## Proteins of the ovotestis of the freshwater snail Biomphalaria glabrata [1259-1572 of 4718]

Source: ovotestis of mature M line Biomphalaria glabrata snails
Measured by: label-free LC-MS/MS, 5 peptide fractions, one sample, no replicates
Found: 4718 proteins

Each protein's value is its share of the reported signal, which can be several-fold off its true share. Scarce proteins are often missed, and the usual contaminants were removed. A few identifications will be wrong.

| Rank | Id | Name | Amount (ppm) |
| --- | --- | --- | --- |
| 1259 | 106060031 | Ketoreductase domain-containing protein | 96 |
| 1260 | A0A2C9JLU4 | Phosphorylase b kinase regulatory subunit | 96 |
| 1261 | 106077618 | Very-long-chain enoyl-CoA reductase | 96 |
| 1262 | 106067289 | Aamy domain-containing protein | 96 |
| 1263 | A0A2C9KWC3 | Neuroglian | 95 |
| 1264 | 106054720 | Signal recognition particle subunit SRP68 | 95 |
| 1265 | 106069026 | Endoplasmic reticulum transmembrane protein | 94 |
| 1266 | 106072617 | small monomeric GTPase | 94 |
| 1267 | 106061083 | UDP-N-acetylglucosamine diphosphorylase | 94 |
| 1268 | A0A2C9K571 | LIM and SH3 domain protein F42H10.3-like isoform X4 | 94 |
| 1269 | 106068927 | Lipocalin/cytosolic fatty-acid binding domain-containing protein | 94 |
| 1270 | 106074822 | RRM domain-containing protein | 94 |
| 1271 | 106060554 | Aldehyde dehydrogenase domain-containing protein | 93 |
| 1272 | A0A2C9KEV5 | Uncharacterized protein | 93 |
| 1273 | 106078943 | DUF885 domain-containing protein | 93 |
| 1274 | 106062558 | EF-hand domain-containing protein | 93 |
| 1275 | A0A2C9KNQ8 | TPR_REGION domain-containing protein | 93 |
| 1276 | 106073439 | GPR158/179 extracellular domain-containing protein | 92 |
| 1277 | 106059793 | MPN domain-containing protein | 92 |
| 1278 | 106077759 | Phospholipase A2 | 92 |
| 1279 | 106054580 | PACT_coil_coil domain-containing protein | 92 |
| 1280 | A0A2C9JMT4 | cAMP-dependent protein kinase regulatory subunit isoform X9 | 92 |
| 1281 | 106071148 | NIPSNAP domain-containing protein | 92 |
| 1282 | A0A2C9JBU5 | UBX domain-containing protein | 92 |
| 1283 | 106060396 | Saposin B-type domain-containing protein | 92 |
| 1284 | 106056710 | SGNH_hydro domain-containing protein | 92 |
| 1285 | 106055067 | GRAM domain-containing protein | 92 |
| 1286 | 106067328 | Uncharacterized protein | 91 |
| 1287 | 106056704 | Myosin motor domain-containing protein | 91 |
| 1288 | 106078930 | 60S ribosomal protein L13a | 91 |
| 1289 | 106072008 | Aldedh domain-containing protein | 91 |
| 1290 | 106055681 | Uncharacterized protein LOC106055681 | 91 |
| 1291 | 106068945 | Dihydrolipoamide acetyltransferase component of pyruvate dehydrogenase complex | 90 |
| 1292 | 106055714 | GH18 domain-containing protein | 90 |
| 1293 | A0A2C9JF75 | Ubiquitin-like domain-containing protein | 90 |
| 1294 | 106077744 | Protein RCC2 homolog | 90 |
| 1295 | 106052636 | Calponin-homology (CH) domain-containing protein | 90 |
| 1296 | A0A2C9LD41 | Vitellogenin domain-containing protein | 90 |
| 1297 | 106066952 | COMM domain-containing protein 3 | 90 |
| 1298 | 106063577 | UV excision repair protein RAD23 | 90 |
| 1299 | 106066520 | Carboxypeptidase Q | 90 |
| 1300 | 106054821 | AAA domain-containing protein | 89 |
| 1301 | 106055962 | B3_4 domain-containing protein | 89 |
| 1302 | 106079902 | Integrin beta | 89 |
| 1303 | 106067310 | Fatty acid synthase | 89 |
| 1304 | A0A2C9JSX8 | PB1 domain-containing protein | 89 |
| 1305 | 106067475 | UBX domain-containing protein | 88 |
| 1306 | 106071618 | Caffeoyl-CoA O-methyltransferase | 88 |
| 1307 | 106055192 | Prealbumin-like fold domain-containing protein | 88 |
| 1308 | 106066996 | RING-type E3 ubiquitin transferase | 88 |
| 1309 | 106054342 | NmrA domain-containing protein | 88 |
| 1310 | 106079779 | ADF-H domain-containing protein | 87 |
| 1311 | A0A2C9KYF6 | Dynamin-like 120 kDa protein, form S1 | 87 |
| 1312 | 106061183 | Protein phosphatase 1 regulatory subunit 7 | 87 |
| 1313 | A0A2C9KKH4 | Histone deacetylase | 87 |
| 1314 | 106077575 | Aminotran_1_2 domain-containing protein | 87 |
| 1315 | 106052654 | Translocator protein | 87 |
| 1316 | 106075795 | Isovaleryl-CoA dehydrogenase, mitochondrial | 87 |
| 1317 | 106080232 | Hemoglobinase | 87 |
| 1318 | 106068632 | VWFA domain-containing protein | 87 |
| 1319 | 106071215 | Proteasome activator complex subunit 4 C-terminal domain-containing protein | 87 |
| 1320 | A0A2C9JKC3 | Syntenin-1-like | 87 |
| 1321 | 106055752 | RRM domain-containing protein | 87 |
| 1322 | 106067988 | Methylcrotonoyl-CoA carboxylase subunit alpha, mitochondrial | 86 |
| 1323 | 106072386 | Uncharacterized protein | 86 |
| 1324 | 106077513 | Parathion hydrolase-related protein | 86 |
| 1325 | 106073328 | 5'-nucleotidase | 86 |
| 1326 | 106054247 | Enhancer of rudimentary homolog | 86 |
| 1327 | A0A2C9KKH8 | Pentacotripeptide-repeat region of PRORP domain-containing protein | 86 |
| 1328 | A0A2C9JJB6 | Polypeptide N-acetylgalactosaminyltransferase | 85 |
| 1329 | A0A2C9JD06 | Uncharacterized protein | 85 |
| 1330 | 106070267 | Mannosylglycerate hydrolase MGH1-like glycoside hydrolase domain-containing protein | 85 |
| 1331 | A0A2C9KXC1 | RNA-polymerase II-associated protein 3-like C-terminal domain-containing protein | 85 |
| 1332 | 106061166 | Regulator of nonsense transcripts 1-like | 85 |
| 1333 | 106057774 | Proteasome activator PA28 C-terminal domain-containing protein | 85 |
| 1334 | 106062646 | Beta-galactosidase | 85 |
| 1335 | 106058844 | RPN13_C domain-containing protein | 85 |
| 1336 | 106075099 | JmjC domain-containing protein | 85 |
| 1337 | 106054415 | Uncharacterized protein | 85 |
| 1338 | 106061698 | NTF2 domain-containing protein | 85 |
| 1339 | A0A2C9K3R6 | Non-specific serine/threonine protein kinase | 84 |
| 1340 | 106065232 | Anhydro-N-acetylmuramic acid kinase | 84 |
| 1341 | 106054419 | MAM domain-containing protein | 84 |
| 1342 | 106072351 | Pyruvate kinase | 84 |
| 1343 | 106055861 | Corrinoid adenosyltransferase | 84 |
| 1344 | 106052934 | Ropporin-1-like protein | 84 |
| 1345 | 106076636 | Aminotran_1_2 domain-containing protein | 84 |
| 1346 | 106073659 | HECT domain-containing protein | 84 |
| 1347 | 106061231 | DUF667 domain-containing protein | 83 |
| 1348 | 106054802 | Endoglucanase | 83 |
| 1349 | 106057955 | DAO domain-containing protein | 83 |
| 1350 | 106073443 | Mitochondrial glutamate carrier 2 | 83 |
| 1351 | 106058976 | Endoglucanase | 83 |
| 1352 | 106053201 | EF-hand domain-containing protein | 83 |
| 1353 | 106075115 | Uncharacterized protein | 83 |
| 1354 | 106053824 | Ionotropic glutamate receptor C-terminal domain-containing protein | 83 |
| 1355 | A0A2C9KBN6 | Insulin-degrading enzyme | 83 |
| 1356 | A0A2C9LRQ5 | Neutral ceramidase | 83 |
| 1357 | 106072190 | PKS_ER domain-containing protein | 83 |
| 1358 | 106058248 | 26S proteasome non-ATPase regulatory subunit 4 | 83 |
| 1359 | A0A2C9JJZ2 | WD_REPEATS_REGION domain-containing protein | 83 |
| 1360 | 106060201 | Alpha-carbonic anhydrase domain-containing protein | 83 |
| 1361 | 106057270 | Vesicle-fusing ATPase | 83 |
| 1362 | 106073331 | Caffeoyl-CoA O-methyltransferase | 82 |
| 1363 | 106079625 | Ribonucloprotein | 82 |
| 1364 | 106061015 | Peptidyl-prolyl cis-trans isomerase | 82 |
| 1365 | 106079604 | NADH dehydrogenase [ubiquinone] iron-sulfur protein 4, mitochondrial | 82 |
| 1366 | 106055736 | Actin, cytoplasmic | 82 |
| 1367 | 106060993 | Importin subunit alpha | 82 |
| 1368 | 106067564 | Importin N-terminal domain-containing protein | 82 |
| 1369 | 106067768 | Glyco_hydro_18 domain-containing protein | 81 |
| 1370 | 106064751 | Uncharacterized protein | 81 |
| 1371 | 106079824 | Mitochondrial import receptor subunit TOM20 homolog | 81 |
| 1372 | 106071541 | zf-CHCC domain-containing protein | 81 |
| 1373 | 106069373 | SAC domain-containing protein | 81 |
| 1374 | 106070476 | DAO domain-containing protein | 81 |
| 1375 | 106080008 | TPM domain-containing protein | 81 |
| 1376 | A0A182YTT1 | Aerolysin-like C-terminal domain-containing protein | 81 |
| 1377 | A0A2C9JRR5 | Glycylpeptide N-tetradecanoyltransferase | 81 |
| 1378 | 106065921 | Uncharacterized protein | 81 |
| 1379 | 106064541 | Proteasome subunit beta type-4 | 81 |
| 1380 | 106072162 | Lanosterol 14-alpha demethylase | 81 |
| 1381 | 106072804 | Peflin-like isoform X1 | 80 |
| 1382 | 106050979 | Uncharacterized protein LOC106050979 | 80 |
| 1383 | A0A2C9LIP1 | Dynein light chain roadblock | 80 |
| 1384 | 106051372 | Alpha-L-fucosidase | 80 |
| 1385 | 106073434 | Hcy-binding domain-containing protein | 80 |
| 1386 | 106075157 | Ig-like domain-containing protein | 80 |
| 1387 | 106054843 | Alanine--glyoxylate aminotransferase 2-like | 80 |
| 1388 | 106061304 | DUF3456 domain-containing protein | 80 |
| 1389 | 106060499 | Bag6 BAG-similar domain-containing protein | 80 |
| 1390 | 106067269 | Uncharacterized protein | 80 |
| 1391 | A0A2C9KR45 | Ig-like domain-containing protein | 80 |
| 1392 | A0A2C9M047 | Thioredoxin domain-containing protein | 80 |
| 1393 | 106060496 | Protein ABHD14A | 80 |
| 1394 | 106065030 | Galactokinase | 79 |
| 1395 | 106061737 | OTCace domain-containing protein | 79 |
| 1396 | 106055467 | Cytochrome P450 | 79 |
| 1397 | 106050906 | Aamy domain-containing protein | 79 |
| 1398 | 106065647 | PBPe domain-containing protein | 79 |
| 1399 | 106074604 | B-box C-terminal domain-containing protein | 79 |
| 1400 | 106065687 | L-gulono-gamma-lactone oxidase | 79 |
| 1401 | LOC106073546 | BgLBP/BPI1 | 79 |
| 1402 | 106054837 | V-type proton ATPase subunit F | 79 |
| 1403 | 106070648 | Metallophos domain-containing protein | 79 |
| 1404 | 106057370 | Alpha-galactosidase | 79 |
| 1405 | 106067615 | BRO1 domain-containing protein | 79 |
| 1406 | 106065032 | Snurportin-1 | 78 |
| 1407 | 106054992 | LRRCT domain-containing protein | 78 |
| 1408 | A0A2C9JN56 | KOW domain-containing protein | 78 |
| 1409 | 106069380 | Complex I-B16.6 | 78 |
| 1410 | A0A2C9K5Z2 | Calmodulin | 78 |
| 1411 | 106052135 | Glutaredoxin domain-containing protein | 78 |
| 1412 | 106064343 | Ubiquitin carboxyl-terminal hydrolase | 78 |
| 1413 | 106064626 | Amidohydro-rel domain-containing protein | 78 |
| 1414 | A0A2C9LQ42 | RRM domain-containing protein | 78 |
| 1415 | 106053306 | HECT-type E3 ubiquitin transferase | 78 |
| 1416 | 106078471 | Glyco_18 domain-containing protein | 78 |
| 1417 | A0A2C9MAG1 | PUM-HD domain-containing protein | 78 |
| 1418 | A0A2C9K219 | UBA_e1_C domain-containing protein | 77 |
| 1419 | 106052339 | Cilia- and flagella-associated protein 43 | 77 |
| 1420 | 106050136 | 60S ribosomal protein L31 | 77 |
| 1421 | 106050499 | Peptidase M13 N-terminal domain-containing protein | 77 |
| 1422 | 106072605 | L-type lectin-like domain-containing protein | 77 |
| 1423 | A0A2C9JS65 | Secretory carrier-associated membrane protein | 77 |
| 1424 | 106064370 | Tyrosine-protein kinase | 77 |
| 1425 | 106061755 | Cysteine desulfurase, mitochondrial | 77 |
| 1426 | A0A2C9JWR5 | Branched-chain-amino-acid aminotransferase | 77 |
| 1427 | A0A2C9M9S9 | Acyl-coenzyme A oxidase | 77 |
| 1428 | 106075172 | Histone H2A | 77 |
| 1429 | A0A2C9JJB2 | UBC core domain-containing protein | 76 |
| 1430 | A0A2C9K9C6 | Protein kinase domain-containing protein | 76 |
| 1431 | A0A2C9LF54 | COP9 signalosome complex subunit 6 | 76 |
| 1432 | 106075040 | PAN2-PAN3 deadenylation complex catalytic subunit PAN2 | 76 |
| 1433 | 106065284 | Orotidine 5-phosphate decarboxylase | 76 |
| 1434 | 106054338 | PKS_ER domain-containing protein | 76 |
| 1435 | 106069677 | Protein arginine N-methyltransferase | 76 |
| 1436 | 106073804 | Uncharacterized protein | 76 |
| 1437 | A0A2C9K103 | SH3 domain-containing protein | 75 |
| 1438 | 106054958 | Fibrillar collagen NC1 domain-containing protein | 75 |
| 1439 | A0A2C9JFT5 | WD_REPEATS_REGION domain-containing protein | 75 |
| 1440 | 106054847 | Uncharacterized protein | 75 |
| 1441 | 106069576 | Tryptophanyl-tRNA synthetase | 75 |
| 1442 | 106073787 | Uncharacterized protein | 75 |
| 1443 | 106061908 | Uncharacterized protein | 75 |
| 1444 | 106052622 | E3 ubiquitin-protein ligase | 75 |
| 1445 | A0A2C9JWW7 | Galactokinase-like isoform X2 | 75 |
| 1446 | 106065026 | RBR-type E3 ubiquitin transferase | 75 |
| 1447 | 106073356 | Peptidyl-prolyl cis-trans isomerase | 75 |
| 1448 | Q45RT6 | Cytidine deaminase | 74 |
| 1449 | 106057678 | Small nuclear ribonucleoprotein Sm D2 | 74 |
| 1450 | 106056497 | ER membrane protein complex subunit 1 | 74 |
| 1451 | 106068662 | Uncharacterized protein | 74 |
| 1452 | 106071056 | EF-hand domain-containing protein | 74 |
| 1453 | 106055966 | 60S acidic ribosomal protein P2 | 74 |
| 1454 | 106058747 | Glyoxalase domain-containing protein 4 | 74 |
| 1455 | 106060378 | Uncharacterized protein | 74 |
| 1456 | 106068387 | UBC core domain-containing protein | 74 |
| 1457 | A0A2C9JHI2 | Hydantoinase/oxoprolinase N-terminal domain-containing protein | 74 |
| 1458 | 106069598 | Ribosomal_L19e domain-containing protein | 74 |
| 1459 | 106068646 | Transmembrane 9 superfamily member | 74 |
| 1460 | A0A2C9JQ83 | Vesicle-fusing ATPase | 74 |
| 1461 | 106069940 | Phosphoinositide phospholipase C | 74 |
| 1462 | A0A2C9LU14 | Methyltranfer_dom domain-containing protein | 73 |
| 1463 | 106057472 | ATPase AAA-type core domain-containing protein | 73 |
| 1464 | 106077258 | Dystrophin | 73 |
| 1465 | 106069617 | Chitinase | 73 |
| 1466 | 106061132 | Phosphonoacetaldehyde hydrolase | 73 |
| 1467 | 106071087 | PH domain-containing protein | 73 |
| 1468 | 106079998 | Uncharacterized protein | 73 |
| 1469 | A0A2C9L4E3 | Thiopurine S-methyltransferase | 73 |
| 1470 | A0A2C9KUJ6 | ELMO domain-containing protein | 73 |
| 1471 | A0A2C9JP26 | UBC core domain-containing protein | 73 |
| 1472 | A0A2C9LPD5 | V-SNARE coiled-coil homology domain-containing protein | 72 |
| 1473 | 106071255 | Alkylglycerone-phosphate synthase | 72 |
| 1474 | 106077616 | Complex I-B17 | 72 |
| 1475 | 106051712 | WD40 repeat-containing protein SMU1 | 72 |
| 1476 | A0A2C9L6W3 | Acylphosphatase | 72 |
| 1477 | 106070793 | long-chain-fatty-acid--CoA ligase | 72 |
| 1478 | 106062702 | Signal sequence receptor subunit alpha | 72 |
| 1479 | 106074134 | SASA domain-containing protein | 72 |
| 1480 | 106050935 | PX domain-containing protein | 72 |
| 1481 | 106053392 | UBC core domain-containing protein | 72 |
| 1482 | 106058202 | AAA domain-containing protein | 71 |
| 1483 | A0A2C9KBH4 | Galactosylceramidase | 71 |
| 1484 | 106072733 | Laccase | 71 |
| 1485 | 106080027 | RRM domain-containing protein | 71 |
| 1486 | 106067229 | Alpha-2-macroglobulin bait region domain-containing protein | 71 |
| 1487 | 106067138 | Hydroxyacid-oxoacid transhydrogenase | 71 |
| 1488 | 106050489 | CUB domain-containing protein | 70 |
| 1489 | 106066849 | Uncharacterized protein | 70 |
| 1490 | 106064365 | TOG domain-containing protein | 70 |
| 1491 | 106071326 | CLIC N-terminal domain-containing protein | 70 |
| 1492 | A0A2C9M8G9 | ULP_PROTEASE domain-containing protein | 70 |
| 1493 | 106070306 | CS domain-containing protein | 70 |
| 1494 | 106073085 | Tetraspanin | 70 |
| 1495 | 106058579 | Uncharacterized protein | 70 |
| 1496 | 106073841 | Putative hydroxypyruvate isomerase | 70 |
| 1497 | 106054524 | Laminin G domain-containing protein | 70 |
| 1498 | 106079486 | RRM domain-containing protein | 70 |
| 1499 | 106057231 | DJ-1_PfpI domain-containing protein | 70 |
| 1500 | A0A2C9KZG8 | Microtubule-associated protein | 70 |
| 1501 | A0A2C9JMZ2 | Toll-interacting protein | 69 |
| 1502 | 106077998 | Calcium/calmodulin-dependent protein kinase | 69 |
| 1503 | 106078161 | Glyco_trans_2-like domain-containing protein | 69 |
| 1504 | 106072854 | U5 small nuclear ribonucleoprotein 200 kDa helicase | 69 |
| 1505 | A0A2C9JTT9 | Serine/threonine-protein phosphatase PGAM5, mitochondrial | 69 |
| 1506 | 106071979 | Nop domain-containing protein | 69 |
| 1507 | 106053828 | AdoHcyase_NAD domain-containing protein | 69 |
| 1508 | 106062436 | S-methyl-5-thioribose-1-phosphate isomerase | 69 |
| 1509 | 106071755 | TauD domain-containing protein | 69 |
| 1510 | 106069308 | Xylose isomerase | 69 |
| 1511 | 106052756 | small monomeric GTPase | 68 |
| 1512 | A0A2C9KRD3 | 26S proteasome regulatory subunit 7 | 68 |
| 1513 | 106054355 | Eukaryotic translation initiation factor 3 subunit M | 68 |
| 1514 | 106076712 | Mitochondrial-processing peptidase subunit alpha | 68 |
| 1515 | 106057409 | S-adenosylmethionine synthase | 68 |
| 1516 | 106068464 | Short-chain specific acyl-CoA dehydrogenase, mitochondrial | 68 |
| 1517 | 106056801 | Complex I-B8 | 68 |
| 1518 | 106074860 | Exportin-2 | 68 |
| 1519 | 106060290 | PKS_ER domain-containing protein | 67 |
| 1520 | 106073714 | Pyridoxal phosphate homeostasis protein | 67 |
| 1521 | A0A2C9K626 | Unconventional myosin-Ie | 67 |
| 1522 | 106068428 | tRNA (guanine(26)-N(2))-dimethyltransferase | 67 |
| 1523 | 106072715 | Dynactin subunit 1 | 67 |
| 1524 | 106053610 | Electron transfer flavoprotein-ubiquinone oxidoreductase | 67 |
| 1525 | 106074014 | SHSP domain-containing protein | 67 |
| 1526 | 106051665 | Alpha-L-fucosidase | 67 |
| 1527 | 106075142 | Uncharacterized protein LOC106075142 | 67 |
| 1528 | A0A2C9JKI4 | Ras-related protein Rab | 67 |
| 1529 | 106051305 | Ras-related protein Rab-8A-like | 67 |
| 1530 | A0A2C9JJW8 | Serine/threonine-protein phosphatase 2A 55 kDa regulatory subunit B | 66 |
| 1531 | 106051308 | ANK_REP_REGION domain-containing protein | 66 |
| 1532 | 106056209 | Endopeptidase SP18 | 66 |
| 1533 | 106050105 | UBC core domain-containing protein | 66 |
| 1534 | 106078051 | Uncharacterized protein | 66 |
| 1535 | 106067311 | Sulfatase domain-containing protein | 66 |
| 1536 | 106057116 | Protein kinase domain-containing protein | 66 |
| 1537 | 106073897 | Uncharacterized protein | 66 |
| 1538 | A0A2C9JNK9 | Tubulin alpha chain | 66 |
| 1539 | 106059954 | Dehydrogenase/reductase SDR family member 4 | 66 |
| 1540 | 106056549 | Contactin | 66 |
| 1541 | A0A2C9LST5 | DDHD domain-containing protein | 65 |
| 1542 | 106079726 | Glucosylceramidase | 65 |
| 1543 | 106077912 | Uncharacterized protein | 65 |
| 1544 | A0A2C9JIX0 | Endoglucanase | 65 |
| 1545 | 106056397 | Autophagy-related protein 3 | 65 |
| 1546 | 106069347 | Ras suppressor protein 1-like | 65 |
| 1547 | 106069604 | Maleylacetoacetate isomerase | 65 |
| 1548 | 106069282 | LRRcap domain-containing protein | 65 |
| 1549 | A0A2C9JR02 | Lactamase_B domain-containing protein | 64 |
| 1550 | 106069959 | ACB domain-containing protein | 64 |
| 1551 | 106061611 | PID domain-containing protein | 64 |
| 1552 | 106053916 | Component 3 of promoter of RISC | 64 |
| 1553 | 106070293 | GMC_OxRdtase_N domain-containing protein | 64 |
| 1554 | 106059622 | PCI domain-containing protein | 64 |
| 1555 | 106060891 | Laminin subunit alpha-2 | 64 |
| 1556 | 106070056 | Alpha-amylase | 64 |
| 1557 | 106068489 | Uncharacterized protein | 64 |
| 1558 | 106070998 | Sortilin | 64 |
| 1559 | 106060146 | Asl1-like glycosyl hydrolase catalytic domain-containing protein | 64 |
| 1560 | A0A2C9JNU0 | Nuclear pore protein | 64 |
| 1561 | 106053797 | Importin N-terminal domain-containing protein | 64 |
| 1562 | 106061014 | Peptidyl-prolyl cis-trans isomerase | 64 |
| 1563 | 106061129 | Golgi resident protein GCP60 | 64 |
| 1564 | 106072377 | Guanine nucleotide-binding protein G(O) subunit alpha | 63 |
| 1565 | 106064104 | FMN_red domain-containing protein | 63 |
| 1566 | 106052646 | Ras-related protein Rab-21 | 63 |
| 1567 | 106071753 | Uncharacterized protein | 63 |
| 1568 | 106055601 | Carboxypeptidase | 63 |
| 1569 | 106067721 | Sphingomyelin phosphodiesterase | 63 |
| 1570 | 106067622 | PTB domain-containing protein | 63 |
| 1571 | 106059172 | Uncharacterized protein | 63 |
| 1572 | 106058592 | Kinesin motor domain-containing protein | 63 |